## Insoluble proteins of bovine lens inner cortex fiber cells [1-200 of 803]

Fiber cells from the inner cortex of bovine lenses were cut out by laser capture microdissection. The zone boundaries were set using a dye penetration experiment that marks an extracellular diffusion barrier between fibers. This page covers the insoluble fraction, which is enriched in membrane and cytoskeletal proteins. Fibers in the inner cortex are older than those near the surface and are losing their organelles.

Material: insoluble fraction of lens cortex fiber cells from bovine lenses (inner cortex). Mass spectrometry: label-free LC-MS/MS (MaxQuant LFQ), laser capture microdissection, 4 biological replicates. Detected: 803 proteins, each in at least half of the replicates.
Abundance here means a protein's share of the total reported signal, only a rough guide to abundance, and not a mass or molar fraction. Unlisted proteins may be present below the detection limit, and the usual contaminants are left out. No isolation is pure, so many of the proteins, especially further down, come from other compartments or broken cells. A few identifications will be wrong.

gene,description,share (%),usual location
CRYAA,Alpha-crystallin A chain,22,cytoplasm and nucleus
CRYBB2,Beta-crystallin B2,10,
CRYAB,Alpha-crystallin B chain,9.9,cytoplasm and nucleus
VIM,Vimentin,8.5,cytoplasm and cytoskeleton
GAPDH,Glyceraldehyde-3-phosphate dehydrogenase,5.5,cytoplasm and cytosol
BFSP2,Phakinin,4.6,cell membrane and cytoplasm
CA3,Carbonic anhydrase 3,3.7,cytoplasm
ACTG1,"Actin, cytoplasmic 2",2.5,cytoplasm and cytoskeleton
BFSP1,Filensin,2.5,cell membrane and cytoplasm
MIP,Lens fiber major intrinsic protein,2.4,cell membrane and cell junction
CRYZ,Zeta-crystallin,2,cytoplasm
CRYBB3,Beta-crystallin B3,1.8,
ENO1,Alpha-enolase,1.6,cytoplasm and cell membrane
SPTBN1,Spectrin beta chain,1.4,
CRYBB1,Beta-crystallin B1,1.1,
CRYBA1,Beta-crystallin A3,1.1,
FABP5,Fatty acid-binding protein 5,0.96,cytoplasm and nucleus
PGK1,Phosphoglycerate kinase 1,0.94,cytoplasm and cytosol
CRYGS,Gamma-crystallin S,0.87,
SPTAN1,"Spectrin alpha, non-erythrocytic 1",0.79,
PLEC,Plectin,0.69,
ALDH1A1,Aldehyde dehydrogenase 1A1,0.66,cytoplasm and cytosol
LAP3,Cytosol aminopeptidase,0.61,cytoplasm
CRYBA4,Beta-crystallin A4,0.54,
GSTM1,Glutathione S-transferase Mu 1,0.46,cytoplasm
SNCG,Gamma-synuclein,0.41,cytoplasm and perinuclear region
GJA8,Gap junction protein,0.38,
LGSN,"Lengsin, lens protein with glutamine synthetase domain",0.35,
CRYBA2,Beta-crystallin A2,0.32,
EZR,Ezrin,0.31,apical cell membrane and cell projection
BASP1,Brain acid soluble protein 1,0.28,cell membrane and cell projection
GRIFIN,Galectin,0.27,
HSPB1,Heat shock protein beta-1,0.26,cytoplasm and nucleus
FLNA,Filamin A,0.24,
ACTC1/ACTA1/ACTA2/…,"Actin, alpha cardiac muscle 1",0.23,cytoplasm and cytoskeleton
PKM,Pyruvate kinase,0.23,
ANK2,Ankyrin 2,0.22,
RAN,GTP-binding nuclear protein Ran,0.21,nucleus and cytoplasm
GJA3,Gap junction alpha-3 protein,0.2,cell membrane and cell junction
CRYGB/CRYGA,Gamma-crystallin B,0.19,
PGAM1,Phosphoglycerate mutase 1,0.18,
ANXA2,Annexin A2,0.18,secreted and extracellular space
PRX,Periaxin,0.17,nucleus and cytoplasm
CA2,Carbonic anhydrase 2,0.17,cytoplasm and cell membrane
EEF1A1,Elongation factor 1-alpha 1,0.16,cytoplasm and nucleus
LCTL,Lactase like,0.16,
PRDX6,Peroxiredoxin-6,0.16,cytoplasm and lysosome
GPI,Glucose-6-phosphate isomerase,0.16,cytoplasm and secreted
CTNNB1,Catenin beta-1,0.16,cytoplasm and nucleus
TPI1,Triosephosphate isomerase,0.15,cytoplasm
NRCAM,Neuronal cell adhesion molecule,0.15,
S100A4,Protein S100-A4,0.14,secreted and nucleus
ALDOA,Fructose-bisphosphate aldolase,0.13,
PALM2,Paralemmin 2,0.12,
LIM2,Lens fiber membrane intrinsic protein,0.12,membrane
SRI,Sorcin,0.12,
EEF2,Elongation factor 2,0.11,cytoplasm and nucleus
ANXA1,Annexin A1,0.11,nucleus and cytoplasm
A0A3Q1MJH6,ANK_REP_REGION domain-containing protein,0.11,
KPNB1,Karyopherin subunit beta 1,0.11,
EPB41,Protein 4.1,0.1,nucleus and cytoplasm
PFKL,"ATP-dependent 6-phosphofructokinase, liver type",0.1,cytoplasm
HSP90AA1,Heat shock protein HSP 90-alpha,0.1,nucleus and cytoplasm
PALM,Paralemmin,0.099,
LGALS3,Galectin,0.091,
LMCD1,LIM and cysteine-rich domains protein 1,0.09,cytoplasm and nucleus
CDH2,Cadherin-2,0.09,cell membrane and sarcolemma
YWHAE,14-3-3 protein epsilon,0.089,nucleus and cytoplasm
TUBB4B,Tubulin beta-4B chain,0.089,cytoplasm and cytoskeleton
FLNC,Filamin C,0.086,
RAC1/RAC2,Ras-related C3 botulinum toxin substrate 1,0.085,cell membrane and melanosome
PDCD6IP,Programmed cell death 6 interacting protein,0.079,
PEBP1,Phosphatidylethanolamine-binding protein 1,0.079,cytoplasm
TUBA1D/TUBA1C/TUBA3,Tubulin alpha-1D chain,0.076,cytoplasm and cytoskeleton
ANXA3,Annexin A3,0.072,
ARVCF,ARVCF delta catenin family member,0.071,
LOC100299503,THO complex subunit 2,0.068,
GDI2,Rab GDP dissociation inhibitor beta,0.067,cytoplasm and membrane
CCT3,T-complex protein 1 subunit gamma,0.066,cytoplasm
GPD1,"Glycerol-3-phosphate dehydrogenase [NAD(+)], cytoplasmic",0.064,cytoplasm
EPB41L2,Erythrocyte membrane protein band 4.1 like 2,0.062,
DYNC1H1,Dynein cytoplasmic 1 heavy chain 1,0.062,
CCT4,T-complex protein 1 subunit delta,0.061,cytoplasm and melanosome
PSMB5,Proteasome subunit beta type-5,0.06,cytoplasm and nucleus
NDRG1,N-myc downstream-regulated gene 1 protein,0.059,
FLOT2,Flotillin-2,0.056,cell membrane and membrane
CTNNA2,Alpha N-catenin,0.056,
ADH5,Alcohol dehydrogenase class-3,0.055,cytoplasm
PSMA1,Proteasome subunit alpha type-1,0.051,cytoplasm and nucleus
FLOT1,Flotillin-1,0.051,cell membrane and endosome
PCMT1,Protein-L-isoaspartate(D-aspartate) O-methyltransferase,0.05,cytoplasm and cytosol
NCAM1,Neural cell adhesion molecule 1,0.048,cell membrane
PPIA,Peptidyl-prolyl cis-trans isomerase A,0.046,cytoplasm and secreted
ATIC,Bifunctional purine biosynthesis protein ATIC,0.045,cytoplasm and cytosol
NAP1L4,Nucleosome assembly protein 1-like 4,0.044,nucleus and cytoplasm
ANXA8,Annexin A8,0.041,
GSTM4,Glutathione transferase,0.039,
RDX,Radixin,0.038,cell membrane and cytoplasm
CLTC,Clathrin heavy chain 1,0.038,cytoplasmic vesicle membrane and membrane
PFN1,Profilin-1,0.038,cytoplasm and cytoskeleton
HSPA8,Heat shock cognate 71 kDa protein,0.037,cytoplasm and melanosome
CCT6A,T-complex protein 1 subunit zeta,0.037,cytoplasm
CCT8,T-complex protein 1 subunit theta,0.037,cytoplasm and cytoskeleton
GSTP1,Glutathione S-transferase P,0.036,cytoplasm and mitochondrion
CCT2,T-complex protein 1 subunit beta,0.036,cytoplasm
PSMB1,Proteasome subunit beta type-1,0.036,cytoplasm and nucleus
UBA52/RPS27A/UBB/…,Ubiquitin-ribosomal protein eL40 fusion protein,0.035,cytoplasm and nucleus
PYGL,"Glycogen phosphorylase, liver form",0.035,cytoplasm and cytosol
CCT7,T-complex protein 1 subunit eta,0.034,cytoplasm
PRDX1,Peroxiredoxin-1,0.034,cytoplasm
EIF4A2,Eukaryotic initiation factor 4A-II,0.033,
CYB5R3,NADH-cytochrome b5 reductase 3,0.033,endoplasmic reticulum and mitochondrion
NDUFA13,NADH dehydrogenase [ubiquinone] 1 alpha subcomplex subunit 13,0.032,mitochondrion and nucleus
PACSIN3,Protein kinase C and casein kinase substrate in neurons 3,0.032,
DPYSL2,Dihydropyrimidinase-related protein 2,0.032,cytoplasm and cytosol
TCP1,T-complex protein 1 subunit alpha,0.032,cytoplasm and cytosol
GCLC,Glutamate--cysteine ligase,0.031,
TUBB2A,Tubulin beta chain,0.031,
CCT5,CCT-epsilon,0.03,
PGM5,PGM5 protein,0.03,
RIDA,2-iminobutanoate/2-iminopropanoate deaminase,0.029,cytoplasm and nucleus
EIF3A,Eukaryotic translation initiation factor 3 subunit A,0.028,
YWHAH,14-3-3 protein eta,0.028,cytoplasm
DARS1,"Aspartate--tRNA ligase, cytoplasmic",0.028,cytoplasm
KIF5C,Kinesin-like protein,0.027,
IPO5,Importin 5,0.027,
FHL1,Four and a half LIM domains 1,0.027,
A0A3Q1MDT7,Histone H4,0.026,
CXADR,Coxsackievirus and adenovirus receptor homolog,0.025,cell membrane and basolateral cell membrane
FN3KRP,Protein-ribulosamine 3-kinase,0.025,
GPX4,Phospholipid hydroperoxide glutathione peroxidase,0.024,mitochondrion and cytoplasm
CAND1,Cullin-associated NEDD8-dissociated protein 1,0.024,cytoplasm and nucleus
CLIC5,Chloride intracellular channel protein 5,0.024,Golgi and cytoplasm
NAPA,Alpha-soluble NSF attachment protein,0.023,cell membrane
JUP,Junction plakoglobin,0.023,cell junction and adherens junction
CADM1,Cell adhesion molecule 1,0.022,
DSTN,Destrin,0.022,
MAP4,Microtubule-associated protein,0.022,
PYCR3,Pyrroline-5-carboxylate reductase 3,0.022,cytoplasm
ARL3,ADP-ribosylation factor-like protein 3,0.022,Golgi and cytoplasm
HSP90AB1,Heat shock protein HSP 90-beta,0.021,cytoplasm and melanosome
COTL1,Coactosin-like protein,0.02,cytoplasm and cytoskeleton
ME1,Malic enzyme,0.02,
PPP2R1A,Serine/threonine-protein phosphatase 2A 65 kDa regulatory subunit A alpha isoform,0.02,cytoplasm and nucleus
YWHAZ,14-3-3 protein zeta/delta,0.02,cytoplasm and melanosome
PARK7,Parkinson disease protein 7 homolog,0.019,cell membrane and cytoplasm
TMEM47,Transmembrane protein 47,0.019,membrane and cell junction
NPEPPS,Aminopeptidase,0.018,
EPB41L1,Erythrocyte membrane protein band 4.1 like 1,0.018,
TKT,Transketolase,0.018,
GSS,Glutathione synthetase,0.018,
LOC507184,IF rod domain-containing protein,0.017,
PAICS,AIR carboxylase,0.017,
CRIP2,Cysteine-rich protein 2,0.017,
UBE2L3,Ubiquitin-conjugating enzyme E2 L3,0.017,nucleus and cytoplasm
NAMPT,Nicotinamide phosphoribosyltransferase,0.016,
PRDX2,Peroxiredoxin-2,0.016,cytoplasm
PSMA7,Proteasome subunit alpha type-7,0.015,cytoplasm and nucleus
SORD,Sorbitol dehydrogenase,0.015,mitochondrion and cell projection
ARPC4,Actin-related protein 2/3 complex subunit 4,0.015,cytoplasm and cytoskeleton
LDHB,L-lactate dehydrogenase B chain,0.015,cytoplasm and mitochondrion
AHNAK,AHNAK nucleoprotein,0.015,
WDR1,WD repeat-containing protein 1,0.015,cytoplasm and cytoskeleton
UCHL1,Ubiquitin carboxyl-terminal hydrolase isozyme L1,0.015,cytoplasm and endoplasmic reticulum
RAB6B,Ras-related protein Rab-6B,0.014,Golgi and endoplasmic reticulum
YKT6,Synaptobrevin homolog YKT6,0.014,cytoplasm and cytosol
PSMA2,Proteasome subunit alpha type-2,0.014,cytoplasm and nucleus
UBE2N,Ubiquitin-conjugating enzyme E2 N,0.014,
EEF1G,Elongation factor 1-gamma,0.013,
FAM107B,Protein FAM107B,0.013,
VCP,Transitional endoplasmic reticulum ATPase,0.013,cytoplasm and cytosol
XPNPEP1,Xaa-Pro aminopeptidase 1,0.013,cytoplasm and cytosol
EML2,EMAP like 2,0.013,
CSRP1,Cysteine and glycine-rich protein 1,0.013,nucleus
ANXA6,Annexin A6,0.012,cytoplasm and melanosome
DSP,Desmoplakin,0.012,
ESD,S-formylglutathione hydrolase,0.012,cytoplasm and cytoplasmic vesicle
NME1-2/NME1-1,Nucleoside diphosphate kinase A 2,0.012,cytoplasm and cell membrane
CARHSP1,"Calcium regulated heat stable protein 1, 24kDa",0.012,
PSMB2,Proteasome subunit beta type-2,0.012,cytoplasm and nucleus
KPNA3,Importin subunit alpha,0.012,
MIF,Macrophage migration inhibitory factor,0.012,secreted and cytoplasm
PSMC1,"Proteasome 26S subunit, ATPase 1",0.012,
RALA,Small monomeric GTPase,0.011,
KTN1,Kinectin 1,0.011,
H3-3A/H3-5,Histone H3.3,0.011,nucleus and chromosome
ARPC1A,Actin-related protein 2/3 complex subunit 1A,0.011,cytoplasm and cytoskeleton
RAB1A,"RAB1A, member RAS oncogene family",0.011,
SEC14L2,SEC14-like protein 2,0.011,cytoplasm and nucleus
PCBP1,Poly(rC)-binding protein 1,0.011,nucleus and cytoplasm
CFL1,Cofilin-1,0.011,nucleus and cytoplasm
RAB11B/RAB11A,Ras-related protein Rab-11B,0.011,recycling endosome membrane and cytoplasmic vesicle
DDAH1,"N(G),N(G)-dimethylarginine dimethylaminohydrolase 1",0.01,
PSMB4,Proteasome subunit beta type-4,0.0098,cytoplasm and nucleus
UBE2V1,Ubiquitin-conjugating enzyme E2 variant 1,0.0098,nucleus
ARPC3,Actin-related protein 2/3 complex subunit 3,0.0097,cytoplasm and cytoskeleton
ZNHIT3,Zinc finger HIT domain-containing protein 3,0.0096,cytoplasm and nucleus
SMCO3,Single-pass membrane protein with coiled-coil domains 3,0.0095,
CSE1L,Exportin-2,0.0094,cytoplasm and nucleus
GLRX3,Glutaredoxin-3,0.0094,cytoplasm and cytosol

Alpha-crystallins, vimentin, phakinin, filensin and MIP rank high, and the connexins GJA8 and GJA3 also appear, which is the usual makeup of lens fiber membranes and cytoskeleton. Abundant crystallins carry over into the insoluble material.